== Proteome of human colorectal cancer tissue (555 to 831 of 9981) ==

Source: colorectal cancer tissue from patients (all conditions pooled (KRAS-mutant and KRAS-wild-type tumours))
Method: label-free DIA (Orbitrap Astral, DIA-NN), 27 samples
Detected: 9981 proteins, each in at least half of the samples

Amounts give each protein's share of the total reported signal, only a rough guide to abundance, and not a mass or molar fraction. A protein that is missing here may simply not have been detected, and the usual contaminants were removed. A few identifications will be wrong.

SRSF1 (Serine/arginine-rich splicing factor 1) [Q07955]: 0.031%; SEC31A (Protein transport protein Sec31A) [O94979]: 0.031%; DLST (Dihydrolipoyllysine-residue succinyltransferase component of 2-oxoglutarate dehydrogenase complex, mitochondrial) [P36957]: 0.031%; LTA4H (Leukotriene A-4 hydrolase) [P09960]: 0.031%; TBCA (Tubulin-specific chaperone A) [O75347]: 0.031%; RCN1 (Reticulocalbin-1) [Q15293]: 0.031%; TCP1 (T-complex protein 1 subunit alpha) [P17987]: 0.031%; CTSG (Cathepsin G) [P08311]: 0.031%; SUCLG2 (Succinate--CoA ligase [GDP-forming] subunit beta, mitochondrial) [Q96I99]: 0.031%; SERPINB6 (Serpin B6) [P35237]: 0.031%; HNRNPDL (Heterogeneous nuclear ribonucleoprotein D-like) [O14979]: 0.031%; CLTA (Clathrin light chain A) [P09496]: 0.031%; RPL31 (Large ribosomal subunit protein eL31) [P62899]: 0.031%; NACA (Nascent polypeptide-associated complex subunit alpha, muscle-specific form) [E9PAV3]: 0.03%; SYNCRIP (Heterogeneous nuclear ribonucleoprotein Q) [O60506]: 0.03%; ALDH1B1 (Aldehyde dehydrogenase X, mitochondrial) [P30837]: 0.03%.
BAZ1A (Bromodomain adjacent to zinc finger domain protein 1A) [Q9NRL2]: 0.03%; CTTN (Src substrate cortactin) [Q14247]: 0.03%; FH (Fumarate hydratase, mitochondrial) [P07954]: 0.03%; ZYX (Zyxin) [Q15942]: 0.03%; GNAI2 (Guanine nucleotide-binding protein G(i) subunit alpha-2) [P04899]: 0.03%; KPNB1 (Importin subunit beta-1) [Q14974]: 0.03%; U2AF2 (Splicing factor U2AF 65 kDa subunit) [P26368]: 0.03%; PLS1 (Plastin-1) [Q14651]: 0.03%; RPL3 (Large ribosomal subunit protein uL3) [P39023]: 0.03%; ADH1C (Alcohol dehydrogenase 1C) [P00326]: 0.03%; PTBP3 (Polypyrimidine tract-binding protein 3) [O95758]: 0.03%; SRP9 (Signal recognition particle 9 kDa protein) [P49458]: 0.03%; CAPZA2 (F-actin-capping protein subunit alpha-2) [P47755]: 0.03%; GNB1 (Guanine nucleotide-binding protein G(I)/G(S)/G(T) subunit beta-1) [P62873]: 0.03%; ACO2 (Aconitate hydratase, mitochondrial) [Q99798]: 0.029%; RPN2 (Dolichyl-diphosphooligosaccharide--protein glycosyltransferase subunit 2) [P04844]: 0.029%.
RCC2 (Protein RCC2) [Q9P258]: 0.029%; GSR (Glutathione reductase, mitochondrial) [P00390]: 0.029%; GFPT1 (Glutamine--fructose-6-phosphate aminotransferase [isomerizing] 1) [Q06210]: 0.029%; MAPRE1 (Microtubule-associated protein RP/EB family member 1) [Q15691]: 0.029%; ATP5PB (ATP synthase peripheral stalk subunit b, mitochondrial) [P24539]: 0.029%; GALNT7 (N-acetylgalactosaminyltransferase 7) [Q86SF2]: 0.029%; STMN1 (Stathmin) [P16949]: 0.029%; SFN (14-3-3 protein sigma) [P31947]: 0.029%; DPYSL3 (Dihydropyrimidinase-related protein 3) [Q14195]: 0.029%; PCK2 (Phosphoenolpyruvate carboxykinase [GTP], mitochondrial) [Q16822]: 0.029%; AK2 (Adenylate kinase 2, mitochondrial) [P54819]: 0.029%; PDCD6IP (Programmed cell death 6-interacting protein) [Q8WUM4]: 0.029%; COPB1 (Coatomer subunit beta) [P53618]: 0.029%; TUBA3E (Tubulin alpha-3E chain) [Q6PEY2]: 0.029%; AGR3 (Anterior gradient protein 3) [Q8TD06]: 0.029%; SEC23A (Protein transport protein Sec23A) [Q15436]: 0.029%.
YBX3 (Y-box-binding protein 3) [P16989]: 0.029%; PSMB9 (Proteasome subunit beta type-9) [P28065]: 0.029%; DDX6 (Probable ATP-dependent RNA helicase DDX6) [P26196]: 0.029%; ALYREF (THO complex subunit 4) [Q86V81]: 0.029%; AOC3 (Amine oxidase [copper-containing] 3) [Q16853]: 0.029%; RPL24 (Large ribosomal subunit protein eL24) [P83731]: 0.029%; SEPTIN2 (Septin-2) [Q15019]: 0.029%; DDX1 (ATP-dependent RNA helicase DDX1) [Q92499]: 0.029%; PREP (Prolyl endopeptidase) [P48147]: 0.029%; DLD (Dihydrolipoyl dehydrogenase, mitochondrial) [P09622]: 0.028%; ERH (Enhancer of rudimentary homolog) [P84090]: 0.028%; PPP1CB (Serine/threonine-protein phosphatase PP1-beta catalytic subunit) [P62140]: 0.028%; SPTBN1 (Spectrin beta chain, non-erythrocytic 1) [Q01082]: 0.028%; PSMA5 (Proteasome subunit alpha type-5) [P28066]: 0.028%; PSMA6 (Proteasome subunit alpha type-6) [P60900]: 0.028%; FKBP4 (Peptidyl-prolyl cis-trans isomerase FKBP4) [Q02790]: 0.028%.
RTCB (RNA-splicing ligase RtcB homolog) [Q9Y3I0]: 0.028%; RPL23 (Large ribosomal subunit protein uL14) [P62829]: 0.028%; RBMXL1 (RNA binding motif protein, X-linked-like-1) [Q96E39]: 0.028%; HARS1 (Histidine--tRNA ligase, cytoplasmic) [P12081]: 0.028%; RPL10 (Large ribosomal subunit protein uL16) [P27635]: 0.028%; SDHA (Succinate dehydrogenase [ubiquinone] flavoprotein subunit, mitochondrial) [P31040]: 0.028%; SDHB (Succinate dehydrogenase [ubiquinone] iron-sulfur subunit, mitochondrial) [P21912]: 0.028%; LMNB2 (Lamin-B2) [Q03252]: 0.028%; RAB10 (Ras-related protein Rab-10) [P61026]: 0.028%; ARHGDIB (Rho GDP-dissociation inhibitor 2) [P52566]: 0.028%; CD44 (CD44 antigen) [P16070]: 0.028%; ATIC (Bifunctional purine biosynthesis protein ATIC) [P31939]: 0.028%; AK3 (GTP:AMP phosphotransferase AK3, mitochondrial) [Q9UIJ7]: 0.027%; MFAP4 (Microfibril-associated glycoprotein 4) [P55083]: 0.027%; TYMP (Thymidine phosphorylase) [P19971]: 0.027%; CAT (Catalase) [P04040]: 0.027%.
APRT (Adenine phosphoribosyltransferase) [P07741]: 0.027%; CD9 (CD9 antigen) [P21926]: 0.027%; RAC2 (Ras-related C3 botulinum toxin substrate 2) [P15153]: 0.027%; GC (Vitamin D-binding protein) [P02774]: 0.027%; SHROOM3 (Protein Shroom3) [Q8TF72]: 0.027%; RARS1 (Arginine--tRNA ligase, cytoplasmic) [P54136]: 0.027%; UGDH (UDP-glucose 6-dehydrogenase) [O60701]: 0.027%; RBMX (RNA-binding motif protein, X chromosome) [P38159]: 0.027%; OGDH (2-oxoglutarate dehydrogenase complex component E1) [Q02218]: 0.027%; PCBD1 (Pterin-4-alpha-carbinolamine dehydratase) [P61457]: 0.027%; TMED9 (Transmembrane emp24 domain-containing protein 9) [Q9BVK6]: 0.027%; CD59 (CD59 glycoprotein) [P13987]: 0.027%; NAA15 (N-alpha-acetyltransferase 15, NatA auxiliary subunit) [Q9BXJ9]: 0.027%; IMP3 (U3 small nucleolar ribonucleoprotein protein IMP3) [Q9NV31]: 0.027%; MAP4 (Microtubule-associated protein 4) [P27816]: 0.027%; RPS15A (Small ribosomal subunit protein uS8) [P62244]: 0.027%.
RTRAF (RNA transcription, translation and transport factor protein) [Q9Y224]: 0.027%; COPA (Coatomer subunit alpha) [P53621]: 0.027%; HSPG2 (Basement membrane-specific heparan sulfate proteoglycan core protein) [P98160]: 0.026%; ALDH9A1 (4-trimethylaminobutyraldehyde dehydrogenase) [P49189]: 0.026%; CDC5L (Cell division cycle 5-like protein) [Q99459]: 0.026%; TUBB6 (Tubulin beta-6 chain) [Q9BUF5]: 0.026%; GMDS (GDP-mannose 4,6 dehydratase) [O60547]: 0.026%; CCT4 (T-complex protein 1 subunit delta) [P50991]: 0.026%; RBBP4 (Histone-binding protein RBBP4) [Q09028]: 0.026%; NDUFV2 (NADH dehydrogenase [ubiquinone] flavoprotein 2, mitochondrial) [P19404]: 0.026%; CKAP4 (Cytoskeleton-associated protein 4) [Q07065]: 0.026%; TPD52 (Tumor protein D52) [P55327]: 0.026%; POF1B (Protein POF1B) [Q8WVV4]: 0.026%; RPL18A (Large ribosomal subunit protein eL20) [Q02543]: 0.026%; YBX1 (Y-box-binding protein 1) [P67809]: 0.026%; EPX (Eosinophil peroxidase) [P11678]: 0.026%.
MPO (Myeloperoxidase) [P05164]: 0.026%; PRPS2 (Ribose-phosphate pyrophosphokinase 2) [P11908]: 0.026%; LTF (Lactotransferrin) [P02788]: 0.026%; RPL32 (Large ribosomal subunit protein eL32) [P62910]: 0.026%; HLA-B (HLA class I histocompatibility antigen, B alpha chain) [P01889]: 0.026%; PRPF38B (Pre-mRNA-splicing factor 38B) [Q5VTL8]: 0.026%; GSTK1 (Glutathione S-transferase kappa 1) [Q9Y2Q3]: 0.026%; ATP1B3 (Sodium/potassium-transporting ATPase subunit beta-3) [P54709]: 0.026%; ABHD14B (Putative protein-lysine deacylase ABHD14B) [Q96IU4]: 0.026%; CAST (Calpastatin) [P20810]: 0.026%; CTSZ (Cathepsin Z) [Q9UBR2]: 0.026%; UQCRC2 (Cytochrome b-c1 complex subunit 2, mitochondrial) [P22695]: 0.026%; IGHV3-7 (Immunoglobulin heavy variable 3-7) [P01780]: 0.025%; DYNLL2 (Dynein light chain 2, cytoplasmic) [Q96FJ2]: 0.025%; LCN2 (Neutrophil gelatinase-associated lipocalin) [P80188]: 0.025%; RPL27 (Large ribosomal subunit protein eL27) [P61353]: 0.025%.
IGHV3-23 (Immunoglobulin heavy variable 3-23) [P01764]: 0.025%; ATP2A2 (Sarcoplasmic/endoplasmic reticulum calcium ATPase 2) [P16615]: 0.025%; PALLD (Palladin) [Q8WX93]: 0.025%; RPL35A (Large ribosomal subunit protein eL33) [P18077]: 0.025%; APCS (Serum amyloid P-component) [P02743]: 0.025%; RALY (RNA-binding protein Raly) [Q9UKM9]: 0.025%; ANXA7 (Annexin A7) [P20073]: 0.025%; TMED5 (Transmembrane emp24 domain-containing protein 5) [Q9Y3A6]: 0.025%; CBX3 (Chromobox protein homolog 3) [Q13185]: 0.025%; CCT5 (T-complex protein 1 subunit epsilon) [P48643]: 0.025%; COPG1 (Coatomer subunit gamma-1) [Q9Y678]: 0.025%; TMPO (Lamina-associated polypeptide 2, isoform alpha) [P42166]: 0.025%; PSMB1 (Proteasome subunit beta type-1) [P20618]: 0.025%; TSPAN8 (Tetraspanin-8) [P19075]: 0.025%; GLOD4 (Glyoxalase domain-containing protein 4) [Q9HC38]: 0.025%; PGLS (6-phosphogluconolactonase) [O95336]: 0.025%.
CHCHD2 (Coiled-coil-helix-coiled-coil-helix domain-containing protein 2) [Q9Y6H1]: 0.025%; PCNA (Proliferating cell nuclear antigen) [P12004]: 0.025%; ARHGAP1 (Rho GTPase-activating protein 1) [Q07960]: 0.025%; TRA2B (Transformer-2 protein homolog beta) [P62995]: 0.025%; ACADVL (Very long-chain specific acyl-CoA dehydrogenase, mitochondrial) [P49748]: 0.025%; RPL15 (Large ribosomal subunit protein eL15) [P61313]: 0.025%; COL18A1 (Collagen alpha-1(XVIII) chain) [P39060]: 0.024%; TMED10 (Transmembrane emp24 domain-containing protein 10) [P49755]: 0.024%; SSB (Lupus La protein) [P05455]: 0.024%; ABRAXAS2 (BRISC complex subunit Abraxas 2) [Q15018]: 0.024%; KHSRP (Far upstream element-binding protein 2) [Q92945]: 0.024%; EWSR1 (RNA-binding protein EWS) [Q01844]: 0.024%; CAPN1 (Calpain-1 catalytic subunit) [P07384]: 0.024%; UQCRB (Cytochrome b-c1 complex subunit 7) [P14927]: 0.024%; PLP2 (Proteolipid protein 2) [Q04941]: 0.024%; SLC25A24 (Mitochondrial adenyl nucleotide antiporter SLC25A24) [Q6NUK1]: 0.024%.
CST3 (Cystatin-C) [P01034]: 0.024%; APEX1 (DNA repair nuclease/redox regulator APEX1) [P27695]: 0.024%; AKR1B1 (Aldo-keto reductase family 1 member B1) [P15121]: 0.024%; HNRNPF (Heterogeneous nuclear ribonucleoprotein F) [P52597]: 0.024%; MTPN (Myotrophin) [P58546]: 0.024%; NDUFAB1 (Acyl carrier protein, mitochondrial) [O14561]: 0.024%; RPL35 (Large ribosomal subunit protein uL29) [P42766]: 0.024%; FUBP1 (Far upstream element-binding protein 1) [Q96AE4]: 0.024%; NDUFA5 (NADH dehydrogenase [ubiquinone] 1 alpha subcomplex subunit 5) [Q16718]: 0.024%; PSMA2 (Proteasome subunit alpha type-2) [P25787]: 0.024%; SERPINF2 (Alpha-2-antiplasmin) [P08697]: 0.024%; PRELP (Prolargin) [P51888]: 0.024%; UFM1 (Ubiquitin-fold modifier 1) [P61960]: 0.024%; SERPING1 (Plasma protease C1 inhibitor) [P05155]: 0.024%; RPL13 (Large ribosomal subunit protein eL13) [P26373]: 0.024%; ITLN1 (Intelectin-1) [Q8WWA0]: 0.024%.
GFUS (GDP-L-fucose synthase) [Q13630]: 0.024%; PAICS (Bifunctional phosphoribosylaminoimidazole carboxylase/phosphoribosylaminoimidazole succinocarboxamide synthetase) [P22234]: 0.023%; RUVBL1 (RuvB-like 1) [Q9Y265]: 0.023%; MYH14 (Myosin-14) [Q7Z406]: 0.023%; ZG16 (Zymogen granule membrane protein 16) [O60844]: 0.023%; RPL38 (Large ribosomal subunit protein eL38) [P63173]: 0.023%; CD81 (CD81 antigen) [P60033]: 0.023%; PMM2 (Phosphomannomutase 2) [O15305]: 0.023%; PGM5 (Phosphoglucomutase-like protein 5) [Q15124]: 0.023%; ASAH1 (Acid ceramidase) [Q13510]: 0.023%; RANBP1 (Ran-specific GTPase-activating protein) [P43487]: 0.023%; PSMC3 (26S proteasome regulatory subunit 6A) [P17980]: 0.023%; LYZ (Lysozyme C) [P61626]: 0.023%; TIMM13 (Mitochondrial import inner membrane translocase subunit Tim13) [Q9Y5L4]: 0.023%; PDHB (Pyruvate dehydrogenase E1 component subunit beta, mitochondrial) [P11177]: 0.023%; EFHD2 (EF-hand domain-containing protein D2) [Q96C19]: 0.023%.
PSAP (Prosaposin) [P07602]: 0.023%; SNRPGP15/SNRPG (Putative small nuclear ribonucleoprotein G-like protein 15) [A8MWD9]: 0.023%; ADSL (Adenylosuccinate lyase) [P30566]: 0.023%; FKBP3 (Peptidyl-prolyl cis-trans isomerase FKBP3) [Q00688]: 0.023%; HSD17B4 (Peroxisomal multifunctional enzyme type 2) [P51659]: 0.023%; PPP2CA (Serine/threonine-protein phosphatase 2A catalytic subunit alpha isoform) [P67775]: 0.023%; PTMS (Parathymosin) [P20962]: 0.023%; TXNDC12 (Thioredoxin domain-containing protein 12) [O95881]: 0.023%; GEMIN5 (Gem-associated protein 5) [Q8TEQ6]: 0.023%; COPZ1 (Coatomer subunit zeta-1) [P61923]: 0.023%; TSPO (Translocator protein) [P30536]: 0.023%; NDUFA4 (Cytochrome c oxidase subunit NDUFA4) [O00483]: 0.023%; GPX2 (Glutathione peroxidase 2) [P18283]: 0.023%; GCN1 (Stalled ribosome sensor GCN1) [Q92616]: 0.023%; USP5 (Ubiquitin carboxyl-terminal hydrolase 5) [P45974]: 0.023%; RPL27A (Large ribosomal subunit protein uL15) [P46776]: 0.023%.
GSS (Glutathione synthetase) [P48637]: 0.023%; ALDH1A1 (Aldehyde dehydrogenase 1A1) [P00352]: 0.022%; ARCN1 (Coatomer subunit delta) [P48444]: 0.022%; HNRNPUL2 (Heterogeneous nuclear ribonucleoprotein U-like protein 2) [Q1KMD3]: 0.022%; HSD17B12 (Very-long-chain 3-oxoacyl-CoA reductase) [Q53GQ0]: 0.022%; COPB2 (Coatomer subunit beta') [P35606]: 0.022%; SLC12A2 (Solute carrier family 12 member 2) [P55011]: 0.022%; HSPA4 (Heat shock 70 kDa protein 4) [P34932]: 0.022%; RPL28 (Large ribosomal subunit protein eL28) [P46779]: 0.022%; PDXK (Pyridoxal kinase) [O00764]: 0.022%; ALDH18A1 (Delta-1-pyrroline-5-carboxylate synthase) [P54886]: 0.022%; HM13 (Signal peptide peptidase) [Q8TCT9]: 0.022%; CLU (Clusterin) [P10909]: 0.022%; CORO1B (Coronin-1B) [Q9BR76]: 0.022%; RAD23B (UV excision repair protein RAD23 homolog B) [P54727]: 0.022%; SSR4 (Translocon-associated protein subunit delta) [P51571]: 0.022%.
CTNNB1 (Catenin beta-1) [P35222]: 0.022%; PCYOX1 (Prenylcysteine oxidase 1) [Q9UHG3]: 0.022%; STOM (Stomatin) [P27105]: 0.022%; U2SURP (U2 snRNP-associated SURP motif-containing protein) [O15042]: 0.022%; EIF4H (Eukaryotic translation initiation factor 4H) [Q15056]: 0.022%; SERPINA3 (Alpha-1-antichymotrypsin) [P01011]: 0.022%; NAXE (NAD(P)H-hydrate epimerase) [Q8NCW5]: 0.022%; RSU1 (Ras suppressor protein 1) [Q15404]: 0.022%; DDAH1 (N(G),N(G)-dimethylarginine dimethylaminohydrolase 1) [O94760]: 0.022%; HMGA1 (High mobility group protein HMG-I/HMG-Y) [P17096]: 0.022%; SEC22B (Vesicle-trafficking protein SEC22b) [O75396]: 0.022%; ANXA3 (Annexin A3) [P12429]: 0.022%; OLA1 (Obg-like ATPase 1) [Q9NTK5]: 0.022%; CTSS (Cathepsin S) [P25774]: 0.022%; NARS1 (Asparagine--tRNA ligase, cytoplasmic) [O43776]: 0.022%; UBE2L3 (Ubiquitin-conjugating enzyme E2 L3) [P68036]: 0.022%.
SNRPD1 (Small nuclear ribonucleoprotein Sm D1) [P62314]: 0.022%; HLA-C (HLA class I histocompatibility antigen, C alpha chain) [P10321]: 0.022%; VPS29 (Vacuolar protein sorting-associated protein 29) [Q9UBQ0]: 0.021%; FHL1 (Four and a half LIM domains 1) [Q5JXI8]: 0.021%; EHD2 (EH domain-containing protein 2) [Q9NZN4]: 0.021%; CSE1L (Exportin-2) [P55060]: 0.021%; DSG2 (Desmoglein-2) [Q14126]: 0.021%; EIF2S1 (Eukaryotic translation initiation factor 2 subunit 1) [P05198]: 0.021%; SPCS2 (Signal peptidase complex subunit 2) [Q15005]: 0.021%; PPA2 (Inorganic pyrophosphatase 2, mitochondrial) [Q9H2U2]: 0.021%; EIF4A2 (Eukaryotic initiation factor 4A-II) [Q14240]: 0.021%; VTN (Vitronectin) [P04004]: 0.021%; LMAN2 (Vesicular integral-membrane protein VIP36) [Q12907]: 0.021%; MAOA (Amine oxidase [flavin-containing] A) [P21397]: 0.021%; REEP5 (Receptor expression-enhancing protein 5) [Q00765]: 0.021%; CAVIN1 (Caveolae-associated protein 1) [Q6NZI2]: 0.021%.
USP14 (Ubiquitin carboxyl-terminal hydrolase 14) [P54578]: 0.021%; SERPINC1 (Antithrombin-III) [P01008]: 0.021%; H2AC21 (Histone H2A type 2-B) [Q8IUE6]: 0.021%; TNKS (Poly [ADP-ribose] polymerase tankyrase-1) [O95271]: 0.021%; HDLBP (Vigilin) [Q00341]: 0.021%; TXNL1 (Thioredoxin-like protein 1) [O43396]: 0.021%; GATD3 (Glutamine amidotransferase-like class 1 domain-containing protein 3, mitochondrial) [P0DPI2]: 0.021%; SH3BGRL (Adapter SH3BGRL) [O75368]: 0.021%; SNRPD2 (Small nuclear ribonucleoprotein Sm D2) [P62316]: 0.021%; PGM2 (Phosphopentomutase) [Q96G03]: 0.021%; SKP1 (S-phase kinase-associated protein 1) [P63208]: 0.021%; SPCS3 (Signal peptidase complex subunit 3) [P61009]: 0.021%; FAM3D (Protein FAM3D) [Q96BQ1]: 0.021%; EIF2S3 (Eukaryotic translation initiation factor 2 subunit 3) [P41091]: 0.021%; GPNMB (Transmembrane glycoprotein NMB) [Q14956]: 0.021%; COL12A1 (Collagen alpha-1(XII) chain) [Q99715]: 0.021%.
ECI1 (Enoyl-CoA delta isomerase 1, mitochondrial) [P42126]: 0.021%; NEDD8 (Ubiquitin-like protein NEDD8) [Q15843]: 0.021%; CHMP4B (Charged multivesicular body protein 4b) [Q9H444]: 0.02%; FBL (rRNA 2'-O-methyltransferase fibrillarin) [P22087]: 0.02%; SHMT2 (Serine hydroxymethyltransferase, mitochondrial) [P34897]: 0.02%.